Compounds identified in Silver Needle white tea (Camellia sinensis)

Silver Needle is a white tea made only from the unopened downy buds of Camellia sinensis, which are withered and dried with little processing. The dry tea was analysed by liquid chromatography with tandem mass spectrometry, with compounds named by fragment-spectrum library matching, as part of a broad survey of foods.

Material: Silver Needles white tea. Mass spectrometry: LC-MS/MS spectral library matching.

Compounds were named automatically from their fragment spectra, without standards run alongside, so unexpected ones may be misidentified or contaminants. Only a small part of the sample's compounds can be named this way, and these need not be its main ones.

Histidine; Phenylalanine; Theobromine; Tryptophan; Tyrosine.

Theobromine is a methylxanthine that tea makes on the way to caffeine. Young tea buds are also rich in free amino acids.